== Protein content of Italian white truffle (Tuber magnatum) fruit bodies (1 to 228 of 1368) ==

Fruit bodies of the Italian white truffle, one of the most expensive culinary truffles, were obtained from commercial suppliers. They were homogenized, freeze-dried, digested with trypsin and measured by data-independent LC-MS/MS. Proteins were identified against a combined library from three sequenced Tuber species, so some entries carry identifiers from a related species.

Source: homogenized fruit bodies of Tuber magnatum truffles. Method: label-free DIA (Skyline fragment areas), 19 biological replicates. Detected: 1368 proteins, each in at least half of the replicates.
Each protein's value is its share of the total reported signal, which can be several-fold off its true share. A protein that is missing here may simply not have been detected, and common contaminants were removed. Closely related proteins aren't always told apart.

C7212DRAFT_300217 (Uncharacterized protein): 7.7%; C7212DRAFT_331839 (carbonic anhydrase): 6.6%; GSTUM_00010075001 ((Perigord truffle) hypothetical protein): 5.4%; GSTUAT00005385001 (Uncharacterized protein): 3.9%; GSTUM_00003168001 (Superoxide dismutase [Cu-Zn]): 2.6%; GSTUAT00006763001 (5-methyltetrahydropteroyltriglutamate--homocysteine S-methyltransferase): 1.8%; GSTUM_00005271001 (pyridoxal 5'-phosphate synthase (glutamine hydrolyzing)): 1.8%; C7212DRAFT_339907 (Heme peroxidase): 1.3%; GSTUAT00003219001 (Linoleate 8R-lipoxygenase): 1.3%; C7212DRAFT_313919 (HAD-like protein): 1.2%; C7212DRAFT_161415 (Glutamate pyruvate transaminase): 1.2%; C7212DRAFT_278867 (Glucooligosaccharide oxidase): 0.99%; GSTUAT00001975001 (Adenosylhomocysteinase): 0.99%; GSTUM_00003974001 ((Perigord truffle) hypothetical protein): 0.92%; C7212DRAFT_283414 (Peptide hydrolase): 0.86%; C7212DRAFT_172472 (tyrosinase): 0.85%; GSTUAT00007193001 (Chitin-binding type-1 domain-containing protein): 0.85%; C7212DRAFT_323947 (GMC oxidoreductase): 0.81%; C7212DRAFT_366576 (Uncharacterized protein): 0.79%; GSTUAT00000355001 (Catalase): 0.78%; C7212DRAFT_312258 (5-methyltetrahydropteroyltriglutamate--homocysteine S-methyltransferase): 0.78%.
GSTUAT00004616001 (ATP synthase subunit beta): 0.72%; GSTUAT00004671001 (Heat shock 70 kDa protein): 0.71%; MET3 (Sulfate adenylyltransferase): 0.71%; GSTUM_00006718001 ((Perigord truffle) hypothetical protein): 0.65%; GSTUM_00011192001 ((Perigord truffle) hypothetical protein): 0.65%; GSTUAT00008566001 (S-adenosylmethionine synthase): 0.6%; GSTUAT00005748001 (Flavodoxin-like domain-containing protein): 0.59%; GSTUAT00000262001 (GST N-terminal domain-containing protein): 0.56%; C7212DRAFT_328608 (Catalase): 0.54%; C7212DRAFT_330602 (Superoxide dismutase [Cu-Zn]): 0.53%; GSTUM_00007051001 ((Perigord truffle) hypothetical protein): 0.52%; GSTUAT00002892001 (Glutamate pyruvate transaminase): 0.47%; GSTUAT00008872001 (Uncharacterized protein): 0.46%; GSTUAT00006265001 (Serine hydroxymethyltransferase): 0.45%; C7212DRAFT_280312 (Cerato-platanin): 0.45%; GSTUAT00007184001 (Uncharacterized protein): 0.45%; GSTUAT00006349001 (Enoyl reductase (ER) domain-containing protein): 0.44%; C7212DRAFT_330914 (GST N-terminal domain-containing protein): 0.44%; GSTUAT00008671001 (ATP synthase subunit alpha): 0.42%; C7212DRAFT_183252 (Copper acquisition factor BIM1-like domain-containing protein): 0.42%; C7212DRAFT_307496 (RRM domain-containing protein): 0.41%.
GSTUAT00003179001 (Glyceraldehyde-3-phosphate dehydrogenase): 0.41%; C7212DRAFT_311367 (Malate dehydrogenase): 0.38%; GSTUAT00007536001 (Transaldolase): 0.37%; GSTUAT00006400001 (AMP-dependent synthetase/ligase domain-containing protein): 0.37%; GSTUAT00001931001 (Mannitol-1-phosphate 5-dehydrogenase): 0.35%; GSTUAT00005931001 (Heat shock protein 60): 0.34%; C7212DRAFT_298639 (Extracellular membrane protein CFEM domain-containing protein): 0.33%; GSTUM_00006762001 (Protein disulfide-isomerase): 0.33%; GSTUM_00011415001 (Adenosylhomocysteinase): 0.32%; C7212DRAFT_315651 (Chaperone/heat shock protein Hsp12): 0.31%; C7212DRAFT_307169 (peptide-methionine (S)-S-oxide reductase): 0.29%; C7212DRAFT_353597 (Cytochrome P450): 0.28%; GSTUAT00001243001 (Glutamate dehydrogenase): 0.28%; C7212DRAFT_366567 (Chaperonin GroL): 0.27%; GSTUAT00006308001 (Endoplasmic reticulum chaperone BiP): 0.27%; GSTUAT00005350001 (Nucleoside diphosphate kinase): 0.26%; C7212DRAFT_307997 (Iron-sulfur cluster biogenesis chaperone, mitochondrial): 0.25%; C7212DRAFT_292246 (Protein disulfide-isomerase): 0.24%; GSTUM_00008292001 (Peptide hydrolase): 0.24%; GSTUAT00004760001 (6-phosphogluconate dehydrogenase, decarboxylating): 0.23%; GSTUM_00004330001 (Aldehyde dehydrogenase): 0.23%.
GSTUM_00000035001 (Transaldolase): 0.23%; GSTUM_00004558001 ((Perigord truffle) hypothetical protein): 0.22%; C7212DRAFT_314659 (GroES-like protein): 0.22%; GSTUAT00001715001 (Calmodulin): 0.22%; GSTUM_00006891001 ((Perigord truffle) hypothetical protein): 0.22%; GSTUM_00003538001 ((Perigord truffle) hypothetical protein): 0.21%; GSTUAT00005772001 (Inositol-1-monophosphatase): 0.2%; GSTUAT00008401001 (Transketolase): 0.2%; GSTUM_00003177001 ((Perigord truffle) hypothetical protein): 0.2%; C7212DRAFT_178106 (Aldehyde dehydrogenase): 0.2%; GSTUM_00010746001 ((Perigord truffle) hypothetical protein): 0.2%; GSTUAT00006845001 (fumarate reductase (NADH)): 0.19%; GSTUM_00001751001 ((Perigord truffle) hypothetical protein): 0.19%; GSTUAT00004212001 (NADP-dependent oxidoreductase domain-containing protein): 0.19%; GSTUAT00004717001 (Malate dehydrogenase): 0.19%; GSTUAT00007141001 (peptide-methionine (S)-S-oxide reductase): 0.19%; GSTUAT00001537001 (Aldehyde dehydrogenase): 0.18%; C7212DRAFT_342621 (Thioredoxin-domain-containing protein): 0.18%; C7212DRAFT_308913 (CENP-V/GFA domain-containing protein): 0.18%; GSTUAT00000229001 (Histone H4): 0.18%; C7212DRAFT_334662 (Nucleoside diphosphate kinase): 0.18%.
GSTUAT00005023001 (Mitochondrial genome maintenance protein MGM101): 0.18%; C7212DRAFT_321234 (Adenosylhomocysteinase): 0.18%; C7212DRAFT_334453 (ATP-dependent molecular chaperone HSC82): 0.17%; GSTUAT00003875001 (14-3-3 domain-containing protein): 0.17%; GSTUAT00001614001 (Uncharacterized protein): 0.17%; C7212DRAFT_332332 (Uncharacterized protein): 0.17%; GSTUAT00006411001 (Elongation factor 2): 0.17%; C7212DRAFT_331970 (ADP/ATP translocase): 0.17%; GSTUAT00006784001 (Alpha-1,4 glucan phosphorylase): 0.17%; GSTUM_00001731001 (Malate dehydrogenase): 0.16%; GSTUAT00003443001 (Tubulin beta chain): 0.16%; GSTUAT00000310001 (Band 7 domain-containing protein): 0.16%; GSTUAT00002024001 (Cupin type-1 domain-containing protein): 0.16%; GSTUAT00004754001 (ADP/ATP translocase): 0.16%; GSTUAT00005284001 (Small ribosomal subunit protein uS7 domain-containing protein): 0.16%; GSTUAT00006249001 (Piwi domain-containing protein): 0.15%; GSTUAT00005116001 (Enolase): 0.15%; GSTUAT00004447001 (Uncharacterized protein): 0.15%; C7212DRAFT_304669 (Benzoquinone reductase): 0.15%; GSTUAT00000014001 (Uncharacterized protein): 0.15%; GSTUM_00009341001 ((Perigord truffle) hypothetical protein): 0.14%.
GSTUM_00004141001 ((Perigord truffle) hypothetical protein): 0.14%; GSTUAT00006823001 (10 kDa heat shock protein, mitochondrial): 0.14%; C7212DRAFT_362954 (CFEM domain-containing protein): 0.14%; C7212DRAFT_326023 (DUF1960-domain-containing protein): 0.14%; C7212DRAFT_299277 (Malate dehydrogenase): 0.14%; GSTUAT00005755001 (Dipeptidyl-peptidase V): 0.14%; C7212DRAFT_309346 (Glutamate dehydrogenase): 0.14%; C7212DRAFT_331454 (Aldo/keto reductase): 0.14%; GSTUAT00008544001 (Septin-type G domain-containing protein): 0.14%; C7212DRAFT_313832 (Probable quinone oxidoreductase): 0.14%; GSTUAT00001868001 (Piwi domain-containing protein): 0.14%; C7212DRAFT_351099 (Carbohydrate-Binding Module Family 18/Copper radical oxidase): 0.14%; GSTUM_00005180001 (Malate dehydrogenase): 0.14%; C7212DRAFT_367289 (T6SS Phospholipase effector Tle1-like catalytic domain-containing protein): 0.14%; GSTUAT00005913001 (Tubulin alpha chain): 0.13%; C7212DRAFT_320994 (Phosphatidylglycerol/phosphatidylinositol transfer protein): 0.13%; GSTUAT00006260001 (Pyruvate decarboxylase): 0.13%; GSTUM_00006474001 ((Perigord truffle) hypothetical protein): 0.13%; GSTUAT00007546001 (GST N-terminal domain-containing protein): 0.13%; C7212DRAFT_365785 (Uncharacterized protein): 0.13%; C7212DRAFT_346241 (Enterotoxin): 0.13%.
C7212DRAFT_340312 (Dipeptidyl-peptidase V): 0.13%; C7212DRAFT_231598 (Protein phosphatase 2C homolog 2): 0.13%; GSTUAT00008852001 (Peroxidase): 0.12%; GSTUAT00007406001 (40S ribosomal protein S3): 0.12%; C7212DRAFT_326570 (ATP synthase subunit beta): 0.12%; GSTUAT00005235001 (40S ribosomal protein S18): 0.12%; C7212DRAFT_341515 (GPI-anchored cell wall organization protein Ecm33): 0.12%; C7212DRAFT_188431 (Meiotic expression up-regulated protein 6 PH domain-containing protein): 0.12%; GSTUM_00001435001 (Triosephosphate isomerase): 0.12%; GSTUAT00004103001 (Fructose-1,6-bisphosphatase): 0.12%; GSTUAT00006025001 (Endonuclease): 0.12%; C7212DRAFT_333101 (Triosephosphate isomerase): 0.12%; GSTUAT00008397001 (Prohibitin): 0.11%; C7212DRAFT_332263 (S-adenosylmethionine synthase): 0.11%; GSTUAT00001172001 (Glutathione reductase): 0.11%; C7212DRAFT_228907 (S-adenosyl-L-methionine-dependent methyltransferase): 0.11%; C7212DRAFT_335278 (Redoxin): 0.11%; GSTUM_00005604001 ((Perigord truffle) hypothetical protein): 0.11%; GSTUAT00004813001 (non-chaperonin molecular chaperone ATPase): 0.11%; GSTUAT00003177001 (Dihydrolipoamide acetyltransferase component of pyruvate dehydrogenase complex): 0.11%; GSTUM_00012089001 ((Perigord truffle) hypothetical protein): 0.11%.
GSTUAT00005556001 (Uncharacterized protein): 0.11%; C7212DRAFT_336247 (peptidylprolyl isomerase): 0.11%; GSTUAT00001467001 (Cell division control protein 48): 0.11%; C7212DRAFT_310094 (NAD(P)-binding protein): 0.11%; GSTUM_00004007001 ((Perigord truffle) hypothetical protein): 0.11%; C7212DRAFT_166732 (YCII-related domain-containing protein): 0.11%; GSTUM_00008763001 (ATP-dependent RNA helicase eIF4A): 0.1%; GSTUAT00001335001 (UTP--glucose-1-phosphate uridylyltransferase): 0.1%; C7212DRAFT_291249 (VWFA domain-containing protein): 0.1%; GSTUAT00003051001 (alpha-glucosidase): 0.1%; GSTUAT00006927001 (Cytochrome P450): 0.1%; GSTUAT00007886001 (1,3-beta-glucanosyltransferase): 0.1%; C7212DRAFT_316603 (pyridoxal 5'-phosphate synthase (glutamine hydrolyzing)): 0.1%; C7212DRAFT_231922 (Piwi-domain-containing protein): 0.098%; GSTUAT00007217001 (Argininosuccinate synthase): 0.097%; C7212DRAFT_272853 (Cytidine deaminase): 0.097%; C7212DRAFT_233155 (Sulfite reductase [NADPH] subunit beta): 0.097%; GSTUAT00003978001 (Actin): 0.096%; C7212DRAFT_338258 (Pyruvate decarboxylase): 0.095%; GSTUAT00000042001 (Sulfite reductase [NADPH] subunit beta): 0.095%; C7212DRAFT_314392 (T6SS Phospholipase effector Tle1-like catalytic domain-containing protein): 0.094%.
C7212DRAFT_299786 (Glycosyltransferase Family 4 protein): 0.094%; C7212DRAFT_326638 (Asp-domain-containing protein): 0.094%; GSTUM_00002320001 ((Perigord truffle) hypothetical protein): 0.093%; GSTUAT00006671001 (aspartyl aminopeptidase): 0.093%; GSTUM_00003447001 (acetyl-CoA C-acetyltransferase): 0.092%; GSTUAT00005619001 (Malate dehydrogenase): 0.092%; C7212DRAFT_337110 (Peptidyl-prolyl cis-trans isomerase): 0.091%; GSTUM_00004791001 (peptide-methionine (S)-S-oxide reductase): 0.091%; C7212DRAFT_325948 (Glutaredoxin): 0.09%; GSTUAT00003220001 (T6SS Phospholipase effector Tle1-like catalytic domain-containing protein): 0.089%; C7212DRAFT_202324 (aspartyl aminopeptidase): 0.088%; GSTUM_00011349001 ((Perigord truffle) hypothetical protein): 0.088%; GSTUM_00011894001 ((Perigord truffle) hypothetical protein): 0.086%; C7212DRAFT_273099 (60S acidic ribosomal protein P0): 0.086%; C7212DRAFT_307755 (ATP synthase subunit 4): 0.086%; GSTUAT00008094001 (Peptidase M28 domain-containing protein): 0.086%; GSTUAT00007809001 (Aconitate hydratase, mitochondrial): 0.084%; GSTUAT00004306001 (Phosphatidylserine decarboxylase): 0.083%; C7212DRAFT_358712 (Aminopeptidase): 0.083%; GSTUM_00008820001 (fumarate reductase (NADH)): 0.082%; GSTUAT00007412001 (Small ribosomal subunit protein uS11): 0.081%.
GSTUAT00006170001 (VWFA domain-containing protein): 0.08%; GSTUAT00001672001 (Phosphoacetylglucosamine mutase): 0.079%; GSTUAT00004656001 (Histone H2B): 0.079%; C7212DRAFT_200863 (WSC-domain-containing protein): 0.079%; C7212DRAFT_231913 (Serine hydroxymethyltransferase): 0.077%; GSTUAT00001904001 (alpha-glucosidase): 0.077%; GSTUAT00000679001 (Alpha-L-rhamnosidase six-hairpin glycosidase domain-containing protein): 0.076%; C7212DRAFT_348666 (Uncharacterized protein): 0.075%; C7212DRAFT_338994 (Ubiquitin carboxyl-terminal hydrolase): 0.074%; GSTUAT00002143001 (14-3-3 domain-containing protein): 0.074%; C7212DRAFT_320648 (Uncharacterized protein): 0.074%; GSTUM_00001197001 (Non-histone chromosomal protein 6): 0.073%; C7212DRAFT_297859 (Elongation factor 2): 0.073%; GSTUAT00002062001 (N-acetyltransferase domain-containing protein): 0.072%; GSTUAT00002869001 (Probable beta-glucosidase E): 0.072%; C7212DRAFT_333098 (Fructose-bisphosphate aldolase): 0.072%; C7212DRAFT_366260 (Carbohydrate Esterase Family 4 protein): 0.071%; C7212DRAFT_330597 (Transaldolase): 0.071%; C7212DRAFT_168609 (Clavaminate synthase-like protein): 0.07%; C7212DRAFT_365012 (Hyaluronan/mRNA-binding protein domain-containing protein): 0.07%; GSTUM_00002784001 ((Perigord truffle) hypothetical protein): 0.07%.
GSTUAT00005416001 (Cytidine deaminase): 0.069%; GSTUAT00000494001 (Succinate dehydrogenase [ubiquinone] iron-sulfur subunit, mitochondrial): 0.069%; GSTUM_00004253001 ((Perigord truffle) hypothetical protein): 0.069%; GSTUAT00001423001 (CCT-beta): 0.068%; GSTUM_00001755001 ((Perigord truffle) hypothetical protein): 0.068%; GSTUAT00002661001 (Glycogen debranching enzyme): 0.067%; GSTUAT00005454001 (Glutamine synthetase): 0.066%; GSTUM_00005193001 (Adenosine kinase): 0.066%; GSTUAT00003190001 (Multifunctional fusion protein): 0.066%; GSTUM_00005638001 (phosphogluconate dehydrogenase (NADP(+)-dependent, decarboxylating)): 0.065%; GSTUAT00001096001 (Phosphoglucomutase): 0.065%; GSTUM_00011430001 ((Perigord truffle) hypothetical protein): 0.065%; C7212DRAFT_359356 (RRM domain-containing protein): 0.064%; GSTUAT00003157001 (Uncharacterized protein): 0.064%; GSTUM_00006315001 (Serine hydroxymethyltransferase): 0.064%; GSTUAT00004948001 (Probable Xaa-Pro aminopeptidase P): 0.064%; GSTUAT00003703001 (Protein disulfide-isomerase): 0.064%; C7212DRAFT_213362 (Zincin): 0.064%.

A carbonic anhydrase is one of the most intense proteins. Sulfate adenylyltransferase, which starts sulfate assimilation toward sulfur amino acids, ranks within the top few dozen. Sulfur-containing volatiles are central to this truffle's aroma.